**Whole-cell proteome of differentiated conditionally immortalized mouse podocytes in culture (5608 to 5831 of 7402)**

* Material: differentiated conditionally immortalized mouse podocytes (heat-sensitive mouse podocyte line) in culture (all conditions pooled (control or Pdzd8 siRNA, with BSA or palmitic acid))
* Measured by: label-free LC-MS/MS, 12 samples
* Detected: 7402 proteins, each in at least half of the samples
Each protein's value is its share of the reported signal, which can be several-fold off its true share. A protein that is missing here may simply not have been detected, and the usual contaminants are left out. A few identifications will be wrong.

rank,gene name,protein name,amount (ppm),found in
5608,Mmp11,Stromelysin-3,3.6,12/12
5609,Cuedc2,CUE domain-containing protein 2,3.6,12/12
5610,Neb,Nebulin,3.6,10/12
5611,Wdsub1,"WD repeat, SAM and U-box domain-containing protein 1",3.6,12/12
5612,Dym,Dymeclin,3.6,12/12
5613,Rnaseh2a,Ribonuclease H2 subunit A,3.6,12/12
5614,Bfar,Bifunctional apoptosis regulator,3.6,12/12
5615,Kif13a,Kinesin-like protein KIF13A,3.6,12/12
5616,Fam136a,Protein FAM136A,3.6,12/12
5617,Polr3c,DNA-directed RNA polymerase III subunit RPC3,3.6,12/12
5618,Tubb4a,Tubulin beta-4A chain,3.6,12/12
5619,Atp6v1d,V-type proton ATPase subunit D,3.6,9/12
5620,Zfyve27,Protrudin,3.5,12/12
5621,Mrgbp,MRG/MORF4L-binding protein,3.5,12/12
5622,Scap,Sterol regulatory element-binding protein cleavage-activating protein,3.5,12/12
5623,Prkd3,Serine/threonine-protein kinase D3,3.5,12/12
5624,Sh3tc1,SH3 domain and tetratricopeptide repeats 1,3.5,12/12
5625,Fyttd1,UAP56-interacting factor,3.5,12/12
5626,Kansl2,KAT8 regulatory NSL complex subunit 2,3.5,12/12
5627,Eef1akmt4-Ece2,EEF1AKMT4-ECE2 readthrough transcript protein,3.5,12/12
5628,Foxj3,Forkhead box protein J3,3.5,12/12
5629,Nrf1,Nuclear respiratory factor 1,3.5,12/12
5630,R3hcc1l,Coiled-coil domain-containing protein R3HCC1L,3.5,12/12
5631,Bbx,HMG box transcription factor BBX,3.5,12/12
5632,Haus8,HAUS augmin-like complex subunit 8,3.5,12/12
5633,Gpr89,Golgi pH regulator,3.5,12/12
5634,Ttf2,Transcription termination factor 2,3.5,12/12
5635,Endog,"Endonuclease G, mitochondrial",3.5,12/12
5636,Grwd1,Glutamate-rich WD repeat-containing protein 1,3.5,12/12
5637,S100a6,Protein S100-A6,3.5,12/12
5638,Nectin3,Nectin-3,3.5,12/12
5639,Slc25a46,Mitochondrial outer membrane protein SLC25A46,3.5,12/12
5640,Bpgm,Bisphosphoglycerate mutase,3.5,12/12
5641,Gse1,Genetic suppressor element 1,3.5,12/12
5642,Tssc4,U5 small nuclear ribonucleoprotein TSSC4,3.5,12/12
5643,Znf740,Zinc finger protein 740,3.5,12/12
5644,Ifnar1,Interferon alpha/beta receptor 1,3.5,10/12
5645,Ncor1,Nuclear receptor corepressor 1,3.5,12/12
5646,Ubash3b,Ubiquitin-associated and SH3 domain-containing protein B,3.5,12/12
5647,Styk1,Tyrosine-protein kinase STYK1,3.5,12/12
5648,Ak5,Adenylate kinase isoenzyme 5,3.4,12/12
5649,Taf5,Transcription initiation factor TFIID subunit 5,3.4,12/12
5650,Clba1,Uncharacterized protein CLBA1,3.4,12/12
5651,Ryk,Tyrosine-protein kinase RYK,3.4,12/12
5652,Ip6k1,Inositol hexakisphosphate kinase 1,3.4,12/12
5653,Dhrsx,Polyprenol dehydrogenase,3.4,12/12
5654,Jade1,Protein Jade-1,3.4,12/12
5655,Usp35,Ubiquitin specific peptidase 35,3.4,12/12
5656,Alg11,"GDP-Man:Man(3)GlcNAc(2)-PP-Dol alpha-1,2-mannosyltransferase",3.4,12/12
5657,Trmt11,tRNA (guanine(10)-N(2))-methyltransferase TRMT11,3.4,12/12
5658,Riox2,Ribosomal oxygenase 2,3.4,12/12
5659,Nol10,Nucleolar protein 10,3.4,12/12
5660,Polr3f,DNA-directed RNA polymerase III subunit RPC6,3.4,12/12
5661,Hycc2,Hyccin 2,3.4,12/12
5662,Mbd1,Methyl-CpG-binding domain protein 1,3.4,12/12
5663,Lrig2,Leucine-rich repeats and immunoglobulin-like domains protein 2,3.4,12/12
5664,Prpf38a,Pre-mRNA-splicing factor 38A,3.4,12/12
5665,Alkbh7,"Alpha-ketoglutarate-dependent dioxygenase alkB homolog 7, mitochondrial",3.4,12/12
5666,Dhx35,RNA helicase,3.4,12/12
5667,Gspt2,Eukaryotic peptide chain release factor GTP-binding subunit ERF3B,3.4,12/12
5668,Atad2b,"ATPase family, AAA domain containing 2B",3.4,12/12
5669,Chd2,Chromodomain-helicase-DNA-binding protein 2,3.4,12/12
5670,Mrpl53,Large ribosomal subunit protein mL53,3.4,12/12
5671,Trim44,Tripartite motif-containing protein 44,3.4,12/12
5672,Fam185a,Protein FAM185A,3.4,12/12
5673,Mcee,"Methylmalonyl-CoA epimerase, mitochondrial",3.4,12/12
5674,Coq8b,"Atypical kinase COQ8B, mitochondrial",3.4,12/12
5675,Cfap300,Cilia- and flagella-associated protein 300,3.4,12/12
5676,Amacr,Alpha-methylacyl-CoA racemase,3.3,12/12
5677,Cmss1,Protein CMSS1,3.3,12/12
5678,Dynlrb1,Dynein light chain roadblock-type 1,3.3,12/12
5679,Sh3yl1,SH3 domain-containing YSC84-like protein 1,3.3,12/12
5680,Ggact,Gamma-glutamylaminecyclotransferase,3.3,12/12
5681,Chd9,Chromodomain-helicase-DNA-binding protein 9,3.3,12/12
5682,Gpn2,GPN-loop GTPase 2,3.3,12/12
5683,Cuedc1,CUE domain-containing protein 1,3.3,12/12
5684,Tamm41,"Phosphatidate cytidylyltransferase, mitochondrial",3.3,12/12
5685,Abcc10,ATP-binding cassette sub-family C member 10,3.3,12/12
5686,Rrm2b,Ribonucleoside-diphosphate reductase subunit M2 B,3.3,12/12
5687,Trps1,Zinc finger transcription factor Trps1,3.3,12/12
5688,Ddhd1,Phospholipase DDHD1,3.3,12/12
5689,Polk,DNA polymerase kappa,3.3,12/12
5690,Hgfac,Hepatocyte growth factor activator serine protease,3.3,12/12
5691,Nsmce4a,Non-structural maintenance of chromosomes element 4,3.3,12/12
5692,Edem2,ER degradation-enhancing alpha-mannosidase-like protein 2,3.3,12/12
5693,Slc17a5,Sialin,3.3,12/12
5694,Tmppe,Transmembrane protein with metallophosphoesterase domain,3.3,12/12
5695,Emg1,Ribosomal RNA small subunit methyltransferase NEP1,3.3,12/12
5696,Rusc2,AP-4 complex accessory subunit RUSC2,3.3,12/12
5697,Fhdc1,FH2 domain-containing protein 1,3.3,12/12
5698,Samtor,S-adenosylmethionine sensor upstream of mTORC1,3.3,12/12
5699,Mrpl9,Large ribosomal subunit protein bL9m,3.3,12/12
5700,Mocs1,Molybdenum cofactor biosynthesis protein 1,3.3,12/12
5701,Tango6,Transport and Golgi organization protein 6 homolog,3.3,12/12
5702,Fbxo7,F-box only protein 7,3.3,12/12
5703,Sms,Spermine synthase,3.3,12/12
5704,Fpgs,"Folylpolyglutamate synthase, mitochondrial",3.3,11/12
5705,Sephs2,"Selenide, water dikinase 2",3.3,12/12
5706,Slco3a1,Solute carrier organic anion transporter family member 3A1,3.3,12/12
5707,Ppcdc,Phosphopantothenoylcysteine decarboxylase,3.3,12/12
5708,Tst,Thiosulfate sulfurtransferase,3.3,12/12
5709,Fbxo30,F-box only protein 30,3.3,12/12
5710,Reep3,Receptor expression-enhancing protein 3,3.3,12/12
5711,Mrpl50,Large ribosomal subunit protein mL50,3.3,12/12
5712,Ndufc2,NADH dehydrogenase [ubiquinone] 1 subunit C2,3.2,12/12
5713,Cnot4,CCR4-NOT transcription complex subunit 4,3.2,12/12
5714,Ppp2r3a,3222402P14Rik protein,3.2,12/12
5715,Ercc5,DNA excision repair protein ERCC-5,3.2,12/12
5716,Rpgrip1l,Protein fantom,3.2,12/12
5717,Tvp23b,Golgi apparatus membrane protein TVP23 homolog B,3.2,12/12
5718,Bdh1,"D-beta-hydroxybutyrate dehydrogenase, mitochondrial",3.2,12/12
5719,Atg13,Autophagy-related protein 13,3.2,12/12
5720,Crtc3,CREB-regulated transcription coactivator 3,3.2,12/12
5721,Col6a2,Collagen alpha-2(VI) chain,3.2,12/12
5722,Apobec3,DNA dC->dU-editing enzyme APOBEC-3,3.2,12/12
5723,Atg4b,Cysteine protease ATG4B,3.2,12/12
5724,Hook1,Protein Hook homolog 1,3.2,12/12
5725,Znf830,Zinc finger protein 830,3.2,12/12
5726,Ankrd13c,Ankyrin repeat domain-containing protein 13C,3.2,12/12
5727,Exosc1,Exosome complex component CSL4,3.2,12/12
5728,Atp6v1f,V-type proton ATPase subunit F,3.2,8/12
5729,Cdkal1,Threonylcarbamoyladenosine tRNA methylthiotransferase,3.2,12/12
5730,Exosc5,Exosome complex component RRP46,3.2,12/12
5731,Pisd,"Phosphatidylserine decarboxylase proenzyme, mitochondrial",3.2,12/12
5732,Ldhd,"Probable D-lactate dehydrogenase, mitochondrial",3.2,12/12
5733,Crlf1,Cytokine receptor-like factor 1,3.2,12/12
5734,Copz2,Coatomer subunit zeta-2,3.2,12/12
5735,Tti1,TELO2-interacting protein 1 homolog,3.2,12/12
5736,Ctdnep1,CTD nuclear envelope phosphatase 1,3.2,12/12
5737,Arl2bp,ADP-ribosylation factor-like protein 2-binding protein,3.2,12/12
5738,Brms1l,Breast cancer metastasis-suppressor 1-like protein,3.2,12/12
5739,Dlc1,Rho GTPase-activating protein 7,3.2,12/12
5740,Mcoln1,Mucolipin-1,3.2,12/12
5741,Stk16,Serine/threonine-protein kinase 16,3.2,12/12
5742,Pphln1,Periphilin-1,3.2,12/12
5743,Zhx1,Zinc fingers and homeoboxes protein 1,3.2,12/12
5744,Ccdc28a,Coiled-coil domain containing 28A,3.2,12/12
5745,Xaf1,XIAP-associated factor 1,3.2,11/12
5746,Tchp,Trichoplein keratin filament-binding protein,3.2,12/12
5747,Poll,DNA polymerase lambda,3.1,12/12
5748,Trim35,E3 ubiquitin-protein ligase TRIM35,3.1,12/12
5749,Suz12,Polycomb protein Suz12,3.1,12/12
5750,Fbxl4,F-box/LRR-repeat protein 4,3.1,12/12
5751,Dph2,2-(3-amino-3-carboxypropyl)histidine synthase subunit 2,3.1,12/12
5752,Ttc27,Tetratricopeptide repeat protein 27,3.1,12/12
5753,Cdkl5,Cyclin-dependent kinase-like 5,3.1,12/12
5754,Cdc26,Anaphase-promoting complex subunit CDC26,3.1,12/12
5755,Fbxo45,F-box/SPRY domain-containing protein 1,3.1,12/12
5756,Tnfrsf1a,Tumor necrosis factor receptor superfamily member 1A,3.1,12/12
5757,Mmtag2,Multiple myeloma tumor-associated protein 2 homolog,3.1,12/12
5758,Cds2,Phosphatidate cytidylyltransferase 2,3.1,12/12
5759,Ankrd11,Ankyrin repeat domain-containing protein 11,3.1,12/12
5760,Colec10,Collectin-10,3.1,11/12
5761,Nek1,Serine/threonine-protein kinase Nek1,3.1,12/12
5762,Snx32,Sorting nexin-32,3.1,12/12
5763,Cox6a1,"Cytochrome c oxidase subunit 6A1, mitochondrial",3.1,12/12
5764,Ube2v2,Ubiquitin-conjugating enzyme E2 variant 2,3.1,12/12
5765,Slc29a3,Equilibrative nucleoside transporter 3,3.1,12/12
5766,Gdpd5,Glycerophosphodiester phosphodiesterase domain-containing protein 5,3.1,12/12
5767,Cd40,Tumor necrosis factor receptor superfamily member 5,3.1,12/12
5768,Parp14,Protein mono-ADP-ribosyltransferase PARP14,3.1,12/12
5769,Akap7,A-kinase anchor protein 7 isoform gamma,3.1,12/12
5770,Scamp5,Secretory carrier-associated membrane protein 5,3.1,10/12
5771,Paat,ATPase PAAT,3.1,12/12
5772,Dennd4a,DENN/MADD domain containing 4A,3.1,12/12
5773,Rnpc3,RNA-binding region-containing protein 3,3.1,12/12
5774,Znf516,Zinc finger protein 516,3.1,12/12
5775,Fadd,FAS-associated death domain protein,3.1,12/12
5776,Zmat2,Zinc finger matrin-type protein 2,3.1,12/12
5777,Thumpd2,U6 snRNA (guanine-N(2))-methyltransferase THUMPD2,3.1,12/12
5778,Klhl24,Kelch-like protein 24,3.1,12/12
5779,Tspyl1,Testis-specific Y-encoded-like protein 1,3,12/12
5780,Surf2,Surfeit locus protein 2,3,12/12
5781,Vezt,Vezatin,3,12/12
5782,Lmtk2,Serine/threonine-protein kinase LMTK2,3,12/12
5783,Kat5,Histone acetyltransferase KAT5,3,12/12
5784,Tlk1,Serine/threonine-protein kinase tousled-like 1,3,12/12
5785,Bbs1,BBSome complex member BBS1,3,12/12
5786,Mrps7,Small ribosomal subunit protein uS7m,3,12/12
5787,Pno1,RNA-binding protein PNO1,3,12/12
5788,Gnb1l,Guanine nucleotide-binding protein subunit beta-like protein 1,3,12/12
5789,Tsc22d1,TSC22 domain family protein 1,3,12/12
5790,Mrpl2,Large ribosomal subunit protein uL2m,3,12/12
5791,Lipe,Hormone-sensitive lipase,3,11/12
5792,Mef2d,Myocyte-specific enhancer factor 2D,3,12/12
5793,Nrbp2,Nuclear receptor-binding protein 2,3,12/12
5794,Rbfox2,RNA binding protein fox-1 homolog 2,3,10/12
5795,Noc3l,Nucleolar complex protein 3 homolog,3,12/12
5796,Tti2,TELO2-interacting protein 2,3,12/12
5797,Ttyh2,Protein tweety homolog 2,3,12/12
5798,Mrpl21,Large ribosomal subunit protein bL21m,3,12/12
5799,Surf1,Surfeit locus protein 1,3,12/12
5800,Tm2d3,TM2 domain-containing protein 3,3,12/12
5801,Taf6l,TAF6-like RNA polymerase II p300/CBP-associated factor-associated factor 65 kDa subunit 6L,3,12/12
5802,Myo10,Unconventional myosin-X,3,12/12
5803,Plekha3,Pleckstrin homology domain-containing family A member 3,3,12/12
5804,Gab2,GRB2-associated-binding protein 2,3,12/12
5805,Tusc3,Dolichyl-diphosphooligosaccharide--protein glycosyltransferase subunit TUSC3,3,12/12
5806,Ddx59,Probable ATP-dependent RNA helicase DDX59,3,12/12
5807,Tle1,Transducin-like enhancer protein 1,3,10/12
5808,Tasp1,Threonine aspartase 1,3,12/12
5809,Diablo,Diablo IAP-binding mitochondrial protein,3,6/12
5810,Coq9,"Ubiquinone biosynthesis protein COQ9, mitochondrial",3,12/12
5811,Itfg2,KICSTOR complex protein ITFG2,3,12/12
5812,Fam118a,Protein FAM118A,3,12/12
5813,Asf1a,Histone chaperone ASF1A,3,12/12
5814,Wdr73,Integrator complex assembly factor WDR73,3,12/12
5815,Ubac2,Ubiquitin-associated domain-containing protein 2,3,12/12
5816,Sigmar1,Sigma non-opioid intracellular receptor 1,3,12/12
5817,Pank2,"Pantothenate kinase 2, mitochondrial",3,12/12
5818,Cadm2,Cell adhesion molecule 2,2.9,12/12
5819,Dxo,Decapping and exoribonuclease protein,2.9,12/12
5820,Cyp1b1,Cytochrome P450 1B1,2.9,12/12
5821,Trim12c,Tripartite motif-containing 12C,2.9,12/12
5822,Snx21,Sorting nexin-21,2.9,12/12
5823,Adrb2,Beta-2 adrenergic receptor,2.9,12/12
5824,Mapk4,Mitogen-activated protein kinase 4,2.9,7/12
5825,Snx13,Sorting nexin-13,2.9,12/12
5826,Csgalnact2,Chondroitin sulfate N-acetylgalactosaminyltransferase 2,2.9,12/12
5827,Dclk2,Serine/threonine-protein kinase DCLK2,2.9,12/12
5828,Chfr,E3 ubiquitin-protein ligase CHFR,2.9,12/12
5829,Nek8,Serine/threonine-protein kinase Nek8,2.9,12/12
5830,Limk1,LIM domain kinase 1,2.9,12/12
5831,Mtx3,Metaxin,2.9,12/12